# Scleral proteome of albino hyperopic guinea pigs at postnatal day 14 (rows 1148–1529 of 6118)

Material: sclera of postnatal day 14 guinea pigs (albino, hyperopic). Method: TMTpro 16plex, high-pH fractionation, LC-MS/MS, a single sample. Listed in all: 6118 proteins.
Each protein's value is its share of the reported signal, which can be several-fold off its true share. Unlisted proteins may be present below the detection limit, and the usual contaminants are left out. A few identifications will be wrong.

Acsl1 (Uncharacterized protein): 0.025%; FXR1 (Uncharacterized protein): 0.025%; RAB10 (Uncharacterized protein): 0.025%; CYP1B1 (Uncharacterized protein): 0.025%; PPP1R7 (LRRcap domain-containing protein): 0.025%; UBFD1 (Ubiquitin-like domain-containing protein): 0.025%; PLAA (Uncharacterized protein): 0.024%; MTCH1 (Uncharacterized protein): 0.024%; CUL3 (CULLIN_2 domain-containing protein): 0.024%; NUP98 (Peptidase S59 domain-containing protein): 0.024%; NSFL1C (Uncharacterized protein): 0.024%; FKBP3 (Peptidylprolyl isomerase): 0.024%; RPL32 (Uncharacterized protein): 0.024%.
PTPN11 (Tyrosine-protein phosphatase non-receptor type): 0.024%; VBP1 (Prefoldin subunit 3): 0.024%; SIRT5 (NAD-dependent protein deacylase sirtuin-5, mitochondrial): 0.024%; SMARCA2 (Uncharacterized protein): 0.024%; Atp5po (Uncharacterized protein): 0.024%; PRKAR2B (Uncharacterized protein): 0.024%; CLIC1 (Chloride intracellular channel protein): 0.024%; A0A286XF31 (Ig-like domain-containing protein): 0.024%; A0A286Y254 (Ubiquitin-like domain-containing protein): 0.024%; MYH7B (Uncharacterized protein): 0.024%; NES (IF rod domain-containing protein): 0.024%; ITGB4 (Integrin beta): 0.024%; U2AF2 (U2 snRNP auxiliary factor large subunit): 0.024%.
CLCC1 (Uncharacterized protein): 0.024%; ESD (S-formylglutathione hydrolase): 0.024%; APP (Amyloid-beta A4 protein): 0.024%; RPS12 (40S ribosomal protein S12): 0.024%; CORO1A (Coronin): 0.024%; IPO7 (Importin N-terminal domain-containing protein): 0.024%; ADSS (Adenylosuccinate synthetase isozyme 2): 0.024%; NAGK (BcrAD_BadFG domain-containing protein): 0.024%; EIF3E (Eukaryotic translation initiation factor 3 subunit E): 0.024%; Ddx6 (Uncharacterized protein): 0.024%; LUC7L3 (Uncharacterized protein): 0.024%; EPS15 (Uncharacterized protein): 0.024%; ALAD (Delta-aminolevulinic acid dehydratase): 0.024%.
YB1 (Y-box binding protein 1): 0.024%; SERPINF2 (SERPIN domain-containing protein): 0.024%; EXOC4 (Sec8_exocyst domain-containing protein): 0.024%; THBS3 (Uncharacterized protein): 0.024%; TXNRD1 (Uncharacterized protein): 0.024%; RPS13 (Ribosomal_S13_N domain-containing protein): 0.024%; FARSA (AA_TRNA_LIGASE_II domain-containing protein): 0.024%; RAB14 (Uncharacterized protein): 0.024%; CRK (CRK proto-oncogene, adaptor protein): 0.024%; PDXDC1 (Uncharacterized protein): 0.024%; PCBD1 (Uncharacterized protein): 0.024%; EPB41 (FERM domain-containing protein): 0.024%; ENAH (WH1 domain-containing protein): 0.024%.
TOR1AIP1 (Uncharacterized protein): 0.024%; RPE65 (Uncharacterized protein): 0.024%; LGALS3BP (SRCR domain-containing protein): 0.024%; Klc1 (Uncharacterized protein): 0.024%; MAPRE2 (Uncharacterized protein): 0.024%; PSMC4 (AAA domain-containing protein): 0.024%; THSD4 (Thrombospondin type 1 domain containing 4): 0.024%; LOC100732227 (RNA-binding protein Luc7-like): 0.024%; GMPPB (NTP_transferase domain-containing protein): 0.023%; DYNC1LI1 (Uncharacterized protein): 0.023%; YWHAB (14_3_3 domain-containing protein): 0.023%; ABHD14B (AB hydrolase-1 domain-containing protein): 0.023%; PMP2 (FABP domain-containing protein): 0.023%.
METAP2 (Methionine aminopeptidase 2): 0.023%; SLC12A4 (Uncharacterized protein): 0.023%; AK2 (Adenylate kinase 2, mitochondrial): 0.023%; Fam234a (Uncharacterized protein): 0.023%; PPP2R2A (Serine/threonine-protein phosphatase 2A 55 kDa regulatory subunit B): 0.023%; COL18A1 (Collagen type XVIII alpha 1 chain): 0.023%; Slc44a2 (Uncharacterized protein): 0.023%; ADSL (Adenylosuccinate lyase): 0.023%; CD34 (Uncharacterized protein): 0.023%; STAT3 (Signal transducer and activator of transcription): 0.023%; AGRN (Uncharacterized protein): 0.023%; PHGDH (D-3-phosphoglycerate dehydrogenase): 0.023%; ALCAM (Uncharacterized protein): 0.023%.
FAM98B (Uncharacterized protein): 0.023%; GNAQ (Uncharacterized protein): 0.023%; PGRMC1 (Cytochrome b5 heme-binding domain-containing protein): 0.023%; G3BP2 (Uncharacterized protein): 0.023%; MSRA (PMSR domain-containing protein): 0.023%; SCPEP1 (Carboxypeptidase): 0.023%; ITPR1 (Uncharacterized protein): 0.023%; ECPAS (Uncharacterized protein): 0.023%; CA2 (Alpha-carbonic anhydrase domain-containing protein): 0.023%; CPQ (Peptidase_M28 domain-containing protein): 0.023%; DNAJC13 (DnaJ heat shock protein family (Hsp40) member C13): 0.023%; CAPZA1 (F-actin-capping protein subunit alpha): 0.023%; PYCR3 (Uncharacterized protein): 0.023%.
ERLIN1 (PHB domain-containing protein): 0.023%; C16orf58 (RUS family member 1): 0.023%; Tfrc (Transferrin receptor protein 1): 0.023%; AIMP1 (tRNA-binding domain-containing protein): 0.023%; MMP14 (ZnMc domain-containing protein): 0.023%; COPS2 (PCI domain-containing protein): 0.023%; VAPA (MSP domain-containing protein): 0.023%; COPS4 (COP9 signalosome subunit 4): 0.023%; GUK1 (Guanylate kinase-like domain-containing protein): 0.023%; TXNL1 (Uncharacterized protein): 0.023%; RPL23A (Ribosomal_L23eN domain-containing protein): 0.023%; A0A286XZC3 (Ig-like domain-containing protein): 0.023%; PRPF40A (Uncharacterized protein): 0.023%.
TBL1XR1 (Uncharacterized protein): 0.023%; PUF60 (Uncharacterized protein): 0.023%; APEX1 (DNA-(apurinic or apyrimidinic site) lyase): 0.023%; ANO6 (Anoctamin): 0.023%; Aqp1 (Uncharacterized protein): 0.023%; Anp32a (LRRcap domain-containing protein): 0.023%; PRDX5 (Peroxiredoxin): 0.023%; SLC3A2 (Aamy domain-containing protein): 0.023%; Clasp2 (Uncharacterized protein): 0.023%; NAPG (Uncharacterized protein): 0.023%; VAC14 (Uncharacterized protein): 0.023%; NFIX (Nuclear factor 1): 0.023%; FBL (Uncharacterized protein): 0.023%.
VDAC3 (Uncharacterized protein): 0.023%; ELOB (Ubiquitin-like domain-containing protein): 0.022%; TRIP10 (Uncharacterized protein): 0.022%; C8A (MACPF domain-containing protein): 0.022%; GOLIM4 (Uncharacterized protein): 0.022%; GORASP2 (GRASP55_65 domain-containing protein): 0.022%; F12 (Coagulation factor XII): 0.022%; Pgls (6-phosphogluconolactonase): 0.022%; RPS15A (Uncharacterized protein): 0.022%; ACOT9 (Uncharacterized protein): 0.022%; MAT2B (Methionine adenosyltransferase 2 subunit beta): 0.022%; SNRPD2 (Small nuclear ribonucleoprotein Sm D2): 0.022%; TXLNA (Uncharacterized protein): 0.022%.
PITPNB (Uncharacterized protein): 0.022%; ATL3 (GB1/RHD3-type G domain-containing protein): 0.022%; NAP1L4 (Uncharacterized protein): 0.022%; AIFM1 (Uncharacterized protein): 0.022%; LOC100728497 (ZnF_CDGSH domain-containing protein): 0.022%; GPS1 (PCI domain-containing protein): 0.022%; Sqor (Uncharacterized protein): 0.022%; Papss1 (Uncharacterized protein): 0.022%; SLC25A20 (Uncharacterized protein): 0.022%; SNX9 (Sorting nexin): 0.022%; CPPED1 (Metallophos domain-containing protein): 0.022%; EIF3G (Eukaryotic translation initiation factor 3 subunit G): 0.022%; RPS17 (Uncharacterized protein): 0.022%.
PON2 (Uncharacterized protein): 0.022%; PDCD4 (Uncharacterized protein): 0.022%; HNRNPF (Uncharacterized protein): 0.022%; COL5A2 (Uncharacterized protein): 0.022%; HNRNPAB (Uncharacterized protein): 0.022%; DST (Dystonin): 0.022%; PTGES3 (CS domain-containing protein): 0.022%; CNPY4 (DUF3456 domain-containing protein): 0.022%; DDAH1 (Dimethylarginine dimethylaminohydrolase 1): 0.022%; NEK9 (Protein kinase domain-containing protein): 0.022%; OBSL1 (Obscurin like 1): 0.022%; TRIP11 (GRIP domain-containing protein): 0.022%; VAPB (MSP domain-containing protein): 0.022%.
G4WF76 (Protein DEK): 0.022%; Ube2v2 (UBIQUITIN_CONJUGAT_2 domain-containing protein): 0.022%; SLC2A1 (MFS domain-containing protein): 0.022%; SNRPA1 (LRRcap domain-containing protein): 0.022%; ATP2B1 (Calcium-transporting ATPase): 0.022%; GOLGA5 (Uncharacterized protein): 0.022%; RAB1A (Uncharacterized protein): 0.022%; CD63 (Tetraspanin): 0.022%; SMU1 (Uncharacterized protein): 0.022%; CRABP1 (FABP domain-containing protein): 0.022%; RAB8A (Uncharacterized protein): 0.022%; ADA (A_deaminase domain-containing protein): 0.022%; ABCC1 (Uncharacterized protein): 0.022%.
TNKS1BP1 (Tankyrase_bdg_C domain-containing protein): 0.022%; COPS3 (PCI domain-containing protein): 0.022%; RBBP9 (Uncharacterized protein): 0.022%; ARFGAP2 (Arf-GAP domain-containing protein): 0.022%; PFKL (ATP-dependent 6-phosphofructokinase): 0.022%; CPT1A (Uncharacterized protein): 0.022%; SLMAP (FHA domain-containing protein): 0.021%; SNX27 (Uncharacterized protein): 0.021%; KIF1C (Kinesin motor domain-containing protein): 0.021%; OTUB1 (Ubiquitin thioesterase): 0.021%; IGFBP5 (Uncharacterized protein): 0.021%; FECH (Ferrochelatase): 0.021%; GPX7 (Glutathione peroxidase): 0.021%.
KIAA1217 (Uncharacterized protein): 0.021%; A0A286XHP4 (SCP2 domain-containing protein): 0.021%; C1S (Uncharacterized protein): 0.021%; CPB2 (Peptidase_M14 domain-containing protein): 0.021%; EIF3F (MPN domain-containing protein): 0.021%; CUL2 (CULLIN_2 domain-containing protein): 0.021%; SCRN1 (Uncharacterized protein): 0.021%; DOCK7 (Dedicator of cytokinesis 7): 0.021%; ETF1 (eRF1_1 domain-containing protein): 0.021%; MAP2K6 (Protein kinase domain-containing protein): 0.021%; ACADS (Uncharacterized protein): 0.021%; CDC42 (Uncharacterized protein): 0.021%; ATG3 (Autophagy-related protein 3): 0.021%.
CRYL1 (Uncharacterized protein): 0.021%; LONP1 (Lon protease homolog, mitochondrial): 0.021%; ALDH4A1 (Multifunctional fusion protein): 0.021%; NAMPT (Nicotinamide phosphoribosyltransferase): 0.021%; KHDRBS1 (KH domain-containing protein): 0.021%; CYGB (GLOBIN domain-containing protein): 0.021%; SPTLC1 (Aminotran_1_2 domain-containing protein): 0.021%; COTL1 (ADF-H domain-containing protein): 0.021%; GSS (Glutathione synthetase): 0.021%; ADSSL1 (Adenylosuccinate synthetase isozyme 1): 0.021%; ERGIC1 (Uncharacterized protein): 0.021%; RHOG (Uncharacterized protein): 0.021%; PCCA (Uncharacterized protein): 0.021%.
Dnajb11 (J domain-containing protein): 0.021%; ALDH3A1 (Aldehyde dehydrogenase): 0.021%; SDF4 (Uncharacterized protein): 0.021%; ASAH1 (Uncharacterized protein): 0.021%; ANO10 (Anoctamin): 0.021%; RPL15 (Ribosomal protein L15): 0.021%; AZGP1 (Ig-like domain-containing protein): 0.021%; TBCA (Tubulin-specific chaperone A): 0.021%; Slc25a10 (Uncharacterized protein): 0.021%; MYL3 (Uncharacterized protein): 0.021%; PLRG1 (WD_REPEATS_REGION domain-containing protein): 0.021%; CCDC93 (KOG2701 domain-containing protein): 0.021%; KPNA3 (Importin subunit alpha): 0.021%.
SH3BGRL3 (Glutaredoxin domain-containing protein): 0.021%; Rps24 (40S ribosomal protein S24): 0.021%; CD163 (Uncharacterized protein): 0.021%; CFL2 (ADF-H domain-containing protein): 0.021%; DDX23 (Uncharacterized protein): 0.021%; SEC62 (Uncharacterized protein): 0.021%; ARFIP1 (AH domain-containing protein): 0.021%; Rtn4 (Reticulon): 0.021%; ITGA2 (VWFA domain-containing protein): 0.021%; POLR2B (DNA-directed RNA polymerase subunit beta): 0.021%; RAB3GAP1 (Uncharacterized protein): 0.021%; CSTB (Cystatin domain-containing protein): 0.021%; LOC100718656 (CAP-ZIP_m domain-containing protein): 0.021%.
HM13 (Uncharacterized protein): 0.021%; FUBP3 (Uncharacterized protein): 0.021%; CADM4 (Uncharacterized protein): 0.021%; AGK (DAGKc domain-containing protein): 0.021%; ITGA11 (VWFA domain-containing protein): 0.021%; STOM (PHB domain-containing protein): 0.021%; LZIC (ICAT domain-containing protein): 0.021%; Rpl18a (60S ribosomal protein L18a): 0.021%; PGRMC2 (Cytochrome b5 heme-binding domain-containing protein): 0.021%; FNDC1 (Fibronectin type III domain containing 1): 0.021%; IGF2BP2 (RRM domain-containing protein): 0.021%; RHOA (Uncharacterized protein): 0.021%; CFD (Peptidase S1 domain-containing protein): 0.02%.
LOC100714659 (tRNA_edit domain-containing protein): 0.02%; Polr2a (DNA-directed RNA polymerase subunit): 0.02%; PRKAR1A (Uncharacterized protein): 0.02%; CARM1 (CARM1 domain-containing protein): 0.02%; CENPV (GFA domain-containing protein): 0.02%; NDUFS2 (Complex1_49kDa domain-containing protein): 0.02%; EIF3H (Eukaryotic translation initiation factor 3 subunit H): 0.02%; GNB4 (WD_REPEATS_REGION domain-containing protein): 0.02%; PPP2R5D (Serine/threonine-protein phosphatase 2A 56 kDa regulatory subunit): 0.02%; COL5A1 (Fibrillar collagen NC1 domain-containing protein): 0.02%; PDC (Phosducin domain-containing protein): 0.02%; OMD (LRRNT domain-containing protein): 0.02%; Cryba1 (Beta A3-crystallin): 0.02%.
HDAC2 (Histone deacetylase): 0.02%; RBM14 (Uncharacterized protein): 0.02%; PSMB5 (Proteasome subunit beta): 0.02%; ASS1 (Uncharacterized protein): 0.02%; TSTA3 (Epimerase domain-containing protein): 0.02%; SRSF4 (Uncharacterized protein): 0.02%; SAMM50 (POTRA domain-containing protein): 0.02%; SNTA1 (Uncharacterized protein): 0.02%; SEC16A (Protein transport protein sec16): 0.02%; RAD23B (Uncharacterized protein): 0.02%; SF3A3 (Matrin-type domain-containing protein): 0.02%; Atp6v1e1 (Uncharacterized protein): 0.02%; NANS (AFP-like domain-containing protein): 0.02%.
CPSF6 (RRM domain-containing protein): 0.02%; TTR (Transthyretin): 0.02%; Mapre1 (Uncharacterized protein): 0.02%; ADAMTSL4 (PLAC domain-containing protein): 0.02%; NIPSNAP2 (NIPSNAP domain-containing protein): 0.02%; MXRA8 (Matrix remodeling associated 8): 0.02%; ETFA (ETF domain-containing protein): 0.02%; H1FX (H1 histone family member X): 0.02%; IK (Uncharacterized protein): 0.02%; CAPRIN1 (Uncharacterized protein): 0.02%; NAPRT (Nicotinate phosphoribosyltransferase): 0.02%; MARC2 (MOSC domain-containing protein): 0.02%; FHL2 (Uncharacterized protein): 0.02%.
Wdfy1 (Uncharacterized protein): 0.02%; NAA15 (Uncharacterized protein): 0.02%; SDC2 (Syndecan): 0.02%; QDPR (Uncharacterized protein): 0.02%; Aox1 (Uncharacterized protein): 0.02%; SEC22B (Uncharacterized protein): 0.02%; SF3A2 (Matrin-type domain-containing protein): 0.02%; Rpl14 (Ribosomal_L14e domain-containing protein): 0.02%; LOC100726317 (Heterogeneous nuclear ribonucleoprotein K): 0.02%; RPL29 (60S ribosomal protein L29): 0.02%; PAFAH1B3 (SGNH_hydro domain-containing protein): 0.02%; ADGRA2 (Uncharacterized protein): 0.019%; LOC100725052 (Peptidase M60 domain-containing protein): 0.019%.
HAPLN1 (Uncharacterized protein): 0.019%; LOC100717485 (RNAse_Pc domain-containing protein): 0.019%; CTBP1 (C-terminal binding protein 1): 0.019%; PFDN6 (Uncharacterized protein): 0.019%; Skp1 (Uncharacterized protein): 0.019%; CSTF3 (Suf domain-containing protein): 0.019%; COX6B1 (Cytochrome c oxidase subunit): 0.019%; CALHM5 (Uncharacterized protein): 0.019%; ATP13A1 (Cation-transporting ATPase): 0.019%; NDUFV2 (Uncharacterized protein): 0.019%; CDK5RAP3 (Uncharacterized protein): 0.019%; PRPF31 (Nop domain-containing protein): 0.019%; NEO1 (Uncharacterized protein): 0.019%.
ME1 (Malic enzyme): 0.019%; SNX18 (Sorting nexin): 0.019%; PRDX4 (Thioredoxin domain-containing protein): 0.019%; CAPG (Uncharacterized protein): 0.019%; Rpl28 (Ribosomal_L28e domain-containing protein): 0.019%; MAP2K1 (Protein kinase domain-containing protein): 0.019%; DPT (Uncharacterized protein): 0.019%; HNRNPLL (Uncharacterized protein): 0.019%; Rpl27a (Ribosomal_L18e/L15P domain-containing protein): 0.019%; CRELD1 (Uncharacterized protein): 0.019%; ZRANB2 (Zinc finger Ran-binding domain-containing protein 2): 0.019%; NPLOC4 (Uncharacterized protein): 0.019%; LCMT1 (Leucine carboxyl methyltransferase 1): 0.019%.
PRPF19 (Uncharacterized protein): 0.019%; CYP20A1 (Uncharacterized protein): 0.019%; VPS45 (Uncharacterized protein): 0.019%; OGT (TPR_REGION domain-containing protein): 0.019%; ALDH16A1 (Aldehyde dehydrogenase family 16 member A1): 0.019%; SEC11A (Signal peptidase complex catalytic subunit SEC11): 0.019%; EXOC2 (Exocyst complex component 2): 0.019%; NDUFA9 (Epimerase domain-containing protein): 0.019%; ZNF512 (Uncharacterized protein): 0.019%; PCBP2 (Uncharacterized protein): 0.019%; GALK1 (Uncharacterized protein): 0.019%; Ube2n (UBIQUITIN_CONJUGAT_2 domain-containing protein): 0.019%; MTREX (Uncharacterized protein): 0.019%.
RHEB (Uncharacterized protein): 0.019%; CGNL1 (Uncharacterized protein): 0.019%; BAZ1B (Bromodomain adjacent to zinc finger domain 1B): 0.019%; NUB1 (Negative regulator of ubiquitin like proteins 1): 0.019%; ASNA1 (Guided entry of tail-anchored proteins factor 3, ATPase): 0.019%; COX5B (Uncharacterized protein): 0.019%; WNK1 (WNK lysine deficient protein kinase 1): 0.019%; GBF1 (SEC7 domain-containing protein): 0.019%; TSG101 (Uncharacterized protein): 0.019%; ARSD (Sulfatase domain-containing protein): 0.019%; CHMP4B (Uncharacterized protein): 0.019%; WDR61 (WD_REPEATS_REGION domain-containing protein): 0.019%; NCBP1 (Nuclear cap binding protein subunit 1): 0.019%.
Triobp (PH domain-containing protein): 0.019%; METTL7A (Methyltransferase like 7A): 0.019%; SART1 (Uncharacterized protein): 0.018%; RPL27 (60S ribosomal protein L27): 0.018%; RAB34 (Uncharacterized protein): 0.018%; FUS (Uncharacterized protein): 0.018%; PEPD (AMP_N domain-containing protein): 0.018%; LAMP1 (Uncharacterized protein): 0.018%; LOC100725672 (Large ribosomal subunit protein uL22): 0.018%; OAT (Uncharacterized protein): 0.018%; RSU1 (Uncharacterized protein): 0.018%; IFIT5 (Uncharacterized protein): 0.018%; ARHGEF12 (Uncharacterized protein): 0.018%.
ITGA9 (Integrin_alpha2 domain-containing protein): 0.018%; Rps20 (Ribosomal_S10 domain-containing protein): 0.018%; SUGT1 (Uncharacterized protein): 0.018%; MYEF2 (Uncharacterized protein): 0.018%; HDGFL3 (PWWP domain-containing protein): 0.018%; GNG12 (Guanine nucleotide-binding protein subunit gamma): 0.018%; CAPN5 (Calpain catalytic domain-containing protein): 0.018%; CBX5 (Uncharacterized protein): 0.018%; SCYL1 (Protein kinase domain-containing protein): 0.018%; SIRT2 (NAD-dependent protein deacetylase): 0.018%; PPP1CC (Serine/threonine-protein phosphatase): 0.018%; PIP4K2B (PIPK domain-containing protein): 0.018%; CPT2 (Carn_acyltransf domain-containing protein): 0.018%.
RPRD1B (CID domain-containing protein): 0.018%; H0VAK6 (Enoyl-CoA hydratase 1): 0.018%; NHLRC2 (Thioredoxin domain-containing protein): 0.018%; NUP153 (Uncharacterized protein): 0.018%; SURF4 (Uncharacterized protein): 0.018%.